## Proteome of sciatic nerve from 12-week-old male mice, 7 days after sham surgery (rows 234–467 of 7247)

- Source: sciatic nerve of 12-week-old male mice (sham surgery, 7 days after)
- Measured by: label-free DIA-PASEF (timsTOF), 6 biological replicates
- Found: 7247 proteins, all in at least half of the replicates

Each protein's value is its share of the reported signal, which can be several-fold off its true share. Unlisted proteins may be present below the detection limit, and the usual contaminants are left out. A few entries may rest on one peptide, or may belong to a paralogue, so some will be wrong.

rank,symbol,description,abundance (%)
234,Mup1/Mup11/Mup17/…,Major urinary protein 1,0.077
235,Clic1,Chloride intracellular channel protein 1,0.076
236,Lcp1/Pls3,Plastin-2,0.076
237,Atp1a2/Atp1a3,Sodium/potassium-transporting ATPase subunit alpha-2,0.075
238,Cs,"Citrate synthase, mitochondrial",0.075
239,Aco2,"Aconitate hydratase, mitochondrial",0.075
240,Ces1/Ces1c/Ces1d,Liver carboxylesterase 1,0.074
241,Apod,Apolipoprotein D,0.074
242,Eno3,Beta-enolase,0.074
243,Anxa3,Annexin A3,0.073
244,Rps3a,Small ribosomal subunit protein eS1,0.073
245,Hspb1,Heat shock protein beta-1,0.073
246,Dynll1,"Dynein light chain 1, cytoplasmic",0.073
247,Glud1,"Glutamate dehydrogenase 1, mitochondrial",0.072
248,Rpsa,Small ribosomal subunit protein uS2,0.072
249,Plec,Plectin,0.071
250,Rps25,Small ribosomal subunit protein eS25,0.07
251,Akr1a1,Aldo-keto reductase family 1 member A1,0.07
252,Arpc1b,Actin-related protein 2/3 complex subunit 1B,0.07
253,Prdx6,Peroxiredoxin-6,0.069
254,Rpl18a,Large ribosomal subunit protein eL20,0.069
255,Hnrnpa3,Heterogeneous nuclear ribonucleoprotein A3,0.068
256,Myh4,Myosin-4,0.068
257,Nid2,Nidogen-2,0.068
258,Ywhah,14-3-3 protein eta,0.067
259,Hspa12a,Heat shock 70 kDa protein 12A,0.067
260,Myl12b/Myl9,Myosin regulatory light chain 12B,0.067
261,Hspe1,"10 kDa heat shock protein, mitochondrial",0.067
262,Kng1,Kininogen-1,0.067
263,Bcam,Basal cell adhesion molecule,0.066
264,Map1lc3a/Map1lc3b,Microtubule-associated protein 1 light chain 3 alpha,0.066
265,Rab1A,,0.066
266,Tubb2b,Tubulin beta-2B chain,0.065
267,Col14a1,Collagen alpha-1(XIV) chain,0.065
268,Tagln2,Transgelin-2,0.065
269,Reep5,Receptor expression-enhancing protein 5,0.064
270,Myl1,"Myosin light chain 1/3, skeletal muscle isoform",0.064
271,Rpl10a,Large ribosomal subunit protein uL1,0.064
272,Vdac1,Non-selective voltage-gated ion channel VDAC1,0.063
273,Ube2n,Ubiquitin-conjugating enzyme E2 N,0.063
274,Cfl2,Cofilin-2,0.063
275,Hspd1,"60 kDa heat shock protein, mitochondrial",0.063
276,Rpl27,Large ribosomal subunit protein eL27,0.063
277,Pdia6,Protein disulfide-isomerase A6,0.063
278,Rpl13,Large ribosomal subunit protein eL13,0.063
279,Atp5mg,"ATP synthase F(0) complex subunit g, mitochondrial",0.063
280,Grb14,Growth factor receptor-bound protein 14,0.062
281,Cap1,Adenylyl cyclase-associated protein 1,0.062
282,Ywhaq,14-3-3 protein theta,0.062
283,Sh3bgrl3,SH3 domain-binding glutamic acid-rich-like protein 3,0.061
284,Ahcy,Adenosylhomocysteinase,0.061
285,Lama1/Lama2,Laminin subunit alpha-1,0.061
286,Cndp2,Cytosolic non-specific dipeptidase,0.061
287,Taldo1,Transaldolase,0.06
288,Gnb2/Gnb4,Guanine nucleotide-binding protein G(I)/G(S)/G(T) subunit beta-2,0.06
289,Pgd,"6-phosphogluconate dehydrogenase, decarboxylating",0.06
290,Idh1,Isocitrate dehydrogenase [NADP] cytoplasmic,0.06
291,Fhl1,Four and a half LIM domains protein 1,0.06
292,Dag1,Dystroglycan 1,0.06
293,Tbcb,Tubulin-folding cofactor B,0.059
294,Vwa1,von Willebrand factor A domain-containing protein 1,0.059
295,Rtn4,Reticulon-4,0.059
296,Itgb4,Integrin beta-4,0.059
297,Sbspon,Somatomedin-B and thrombospondin type-1 domain-containing protein,0.058
298,Acly,ATP-citrate synthase,0.058
299,Rab1b,Ras-related protein Rab-1B,0.058
300,Eppk1/Plec,Epiplakin,0.058
301,Uggt1,UDP-glucose:glycoprotein glucosyltransferase 1,0.058
302,Gpd1,"Glycerol-3-phosphate dehydrogenase [NAD(+)], cytoplasmic",0.058
303,Vwa5a,von Willebrand factor A domain-containing protein 5A,0.058
304,Vcl,Vinculin,0.058
305,Glo1,Lactoylglutathione lyase,0.057
306,Rps2,Small ribosomal subunit protein uS5,0.057
307,Ppib,Peptidyl-prolyl cis-trans isomerase B,0.057
308,Actn4,Alpha-actinin-4,0.057
309,Col4a2,Collagen alpha-2(IV) chain,0.057
310,Cadm3,Cell adhesion molecule 3,0.057
311,Vdac2,Non-selective voltage-gated ion channel VDAC2,0.056
312,Clu,Clusterin,0.056
313,Fscn1,Fascin,0.056
314,Ces1c,Carboxylesterase 1C,0.056
315,Itga6,Integrin alpha-6,0.056
316,Got2,"Aspartate aminotransferase, mitochondrial",0.055
317,Npm1,Nucleophosmin,0.055
318,Eno2,Gamma-enolase,0.055
319,Hspa1l/Hspa2/Hspa5/…,Heat shock 70 kDa protein 1-like,0.055
320,Myadm,Myeloid-associated differentiation marker,0.055
321,Gstp1/Gstp2,Glutathione S-transferase P 1,0.055
322,Rpl5,Large ribosomal subunit protein uL18,0.055
323,Serpinc1,Antithrombin-III,0.054
324,Sri,Sorcin,0.054
325,Lxn,Latexin,0.054
326,Tpm3,Tropomyosin alpha-3 chain,0.054
327,Pfn2,Profilin-2,0.054
328,Atp5f1d,"ATP synthase F(1) complex subunit delta, mitochondrial",0.054
329,Pafah1b2,Platelet-activating factor acetylhydrolase IB subunit alpha2,0.054
330,Rps9,Small ribosomal subunit protein uS4,0.054
331,Uqcrc2,"Cytochrome b-c1 complex subunit 2, mitochondrial",0.054
332,S100a4,Protein S100-A4,0.054
333,Hnrnpf/Hnrnph1/Hnrnph2,Heterogeneous nuclear ribonucleoprotein F,0.053
334,B2m,Beta-2-microglobulin,0.053
335,Glod4,Glyoxalase domain-containing protein 4,0.053
336,Rps11,Small ribosomal subunit protein uS17,0.053
337,Rpl23,Large ribosomal subunit protein uL14,0.053
338,Got1,"Aspartate aminotransferase, cytoplasmic",0.053
339,Rab7a,Ras-related protein Rab-7a,0.053
340,Col5a1,Collagen alpha-1(V) chain,0.053
341,Tagln,Transgelin,0.053
342,Rps13,Small ribosomal subunit protein uS15,0.053
343,Mapk3,Mitogen-activated protein kinase 3,0.052
344,C3,Complement C3,0.052
345,Ctss,Cathepsin S,0.052
346,Rcn3,Reticulocalbin-3,0.052
347,Rps14,Small ribosomal subunit protein uS11,0.052
348,Wdr1,WD repeat-containing protein 1,0.052
349,Marcks,Myristoylated alanine-rich C-kinase substrate,0.052
350,Rpl8,Large ribosomal subunit protein uL2,0.052
351,Agpat4,1-acyl-sn-glycerol-3-phosphate acyltransferase delta,0.052
352,Mtco2,Cytochrome c oxidase subunit 2,0.052
353,Ctsb,Cathepsin B,0.052
354,Rps4x,Small ribosomal subunit protein eS4,0.051
355,Acat1,"Acetyl-CoA acetyltransferase, mitochondrial",0.051
356,Rps8,Small ribosomal subunit protein eS8,0.051
357,Rpl4,Large ribosomal subunit protein uL4,0.051
358,Rtn3,Reticulon-3,0.051
359,Cotl1,Coactosin-like protein,0.051
360,Gmfb/Gmfg,Glia maturation factor beta,0.05
361,Fabp5,Fatty acid-binding protein 5,0.05
362,Rab2a,Ras-related protein Rab-2A,0.05
363,Uba1,Ubiquitin-like modifier-activating enzyme 1,0.05
364,Eef1d,Elongation factor 1-delta,0.05
365,Hnrnpk,Heterogeneous nuclear ribonucleoprotein K,0.05
366,Rab11a/Rab11b,Ras-related protein Rab-11A,0.049
367,Aldh2,"Aldehyde dehydrogenase, mitochondrial",0.049
368,Flnb,Filamin-B,0.049
369,Cycs,"Cytochrome c, somatic",0.049
370,Rap1gds1,Rap1 GTPase-GDP dissociation stimulator 1,0.048
371,Rplp0,Large ribosomal subunit protein uL10,0.048
372,Cox4i1,"Cytochrome c oxidase subunit 4 isoform 1, mitochondrial",0.048
373,Myh6/Myh7,Myosin-6,0.048
374,Stmn1,Stathmin,0.048
375,Acaa2,"3-ketoacyl-CoA thiolase, mitochondrial",0.048
376,Orm1/Orm2,Alpha-1-acid glycoprotein 1,0.048
377,Prdx5,"Peroxiredoxin-5, mitochondrial",0.048
378,Ca2,Carbonic anhydrase 2,0.048
379,Atp2a1/Atp2a2,Sarcoplasmic/endoplasmic reticulum calcium ATPase 1,0.048
380,Camk2a/Camk2b/Camk2d/…,Calcium/calmodulin-dependent protein kinase type II subunit alpha,0.047
381,Eif4a1/Eif4a2,Eukaryotic initiation factor 4A-I,0.047
382,Septin11,Septin-11,0.047
383,Gda,Guanine deaminase,0.047
384,Map1a/Map1b,Microtubule-associated protein 1A,0.046
385,Rack1,Small ribosomal subunit protein RACK1,0.046
386,Eef1g,Elongation factor 1-gamma,0.046
387,Arl8a/Arl8b,ADP-ribosylation factor-like protein 8A,0.046
388,Ighm,Immunoglobulin heavy constant mu,0.046
389,Gna11/Gna14/Gnaq,Guanine nucleotide-binding protein subunit alpha-11,0.046
390,Rps18,Small ribosomal subunit protein uS13,0.046
391,Drp2,Dystrophin-related protein 2,0.046
392,St13,Hsc70-interacting protein,0.046
393,F13a1,Coagulation factor XIII A chain,0.046
394,Cyb5a,Cytochrome b5,0.046
395,Pdhb,"Pyruvate dehydrogenase E1 component subunit beta, mitochondrial",0.046
396,Entpd2,Ectonucleoside triphosphate diphosphohydrolase 2,0.046
397,Rps23,Small ribosomal subunit protein uS12,0.045
398,Atp5pb,"ATP synthase peripheral stalk subunit b, mitochondrial",0.045
399,Hnrnpa1,Heterogeneous nuclear ribonucleoprotein A1,0.045
400,Tpm4,Tropomyosin alpha-4 chain,0.045
401,Tln1,Talin-1,0.045
402,Cp,Ceruloplasmin,0.045
403,Rpl22,Large ribosomal subunit protein eL22,0.045
404,Epb41/Epb41l3,Protein 4.1,0.045
405,Acot7,Cytosolic acyl coenzyme A thioester hydrolase,0.044
406,Glul,Glutamine synthetase,0.044
407,Sumo2/Sumo3,Small ubiquitin-related modifier 2,0.044
408,Irgq,Immunity-related GTPase family Q protein,0.044
409,Rpl14,Large ribosomal subunit protein eL14,0.044
410,Ddah2,Putative hydrolase DDAH2,0.044
411,Tmsb10,Thymosin beta-10,0.044
412,Tgm2,Protein-glutamine gamma-glutamyltransferase 2,0.043
413,Fasn,Fatty acid synthase,0.043
414,Bsg,Basigin,0.043
415,Pfkl/Pfkm/Pfkp,"ATP-dependent 6-phosphofructokinase, liver type",0.043
416,Gdi2,Rab GDP dissociation inhibitor beta,0.043
417,Vtn,Vitronectin,0.043
418,Ptms,Parathymosin,0.043
419,Etfa,"Electron transfer flavoprotein subunit alpha, mitochondrial",0.043
420,Gpx3,Glutathione peroxidase 3,0.043
421,Septin7,Septin-7,0.043
422,Stxbp6,Syntaxin-binding protein 6,0.042
423,Macroh2a1/Macroh2a2,Core histone macro-H2A.1,0.042
424,Slc25a1,"Tricarboxylate transport protein, mitochondrial",0.042
425,Anxa4,Annexin A4,0.042
426,Etfb,Electron transfer flavoprotein subunit beta,0.042
427,Arf4,ADP-ribosylation factor 4,0.042
428,Atp1a3,Sodium/potassium-transporting ATPase subunit alpha-3,0.042
429,Rab5a/Rab5b/Rab5c,Ras-related protein Rab-5A,0.042
430,Rps6,Small ribosomal subunit protein eS6,0.042
431,Cd81,CD81 antigen,0.042
432,Lasp1,LIM and SH3 domain protein 1,0.042
433,Capns1/Capns2,Calpain small subunit 1,0.042
434,Spta1/Sptan1,"Spectrin alpha chain, erythrocytic 1",0.042
435,Rpl7,Large ribosomal subunit protein uL30,0.042
436,Tmed10,Transmembrane emp24 domain-containing protein 10,0.042
437,Plp1,Myelin proteolipid protein,0.041
438,Jam3,Junctional adhesion molecule C,0.041
439,Cab39/Cab39l,Calcium-binding protein 39,0.041
440,Itgb1,Integrin beta-1,0.041
441,Actr3,Actin-related protein 3,0.041
442,Gpx1,Glutathione peroxidase 1,0.041
443,Endod1,Endonuclease domain-containing 1 protein,0.041
444,Uqcrc1,"Cytochrome b-c1 complex subunit 1, mitochondrial",0.041
445,Slc16a1,Monocarboxylate transporter 1,0.041
446,Rpl19,Large ribosomal subunit protein eL19,0.041
447,Myo1c,Unconventional myosin-Ic,0.041
448,Rpl26,Large ribosomal subunit protein uL24,0.04
449,Rala/Ralb,Ras-related protein Ral-A,0.04
450,Atp5pd,"ATP synthase peripheral stalk subunit d, mitochondrial",0.04
451,Pcbp1,Poly(rC)-binding protein 1,0.04
452,Ppp2r1a,Serine/threonine-protein phosphatase 2A 65 kDa regulatory subunit A alpha isoform,0.04
453,Hmgb2,High mobility group protein B2,0.04
454,Gc,Vitamin D-binding protein,0.04
455,Srsf1,Serine/arginine-rich splicing factor 1,0.04
456,Rpl35,Large ribosomal subunit protein uL29,0.04
457,Idh3a,"Isocitrate dehydrogenase [NAD] subunit alpha, mitochondrial",0.039
458,Add1,Alpha-adducin,0.039
459,Cpne2/Cpne3/Cpne4/…,Copine-2,0.039
460,Stip1,Stress-induced-phosphoprotein 1,0.039
461,Cavin2,Caveolae-associated protein 2,0.039
462,Mcpt4,Mast cell protease 4,0.039
463,Idh2,"Isocitrate dehydrogenase [NADP], mitochondrial",0.039
464,Serpinf1,Pigment epithelium-derived factor,0.039
465,Pllp,Plasmolipin,0.038
466,Plg,Plasminogen,0.038
467,Fam234a,Protein FAM234A,0.038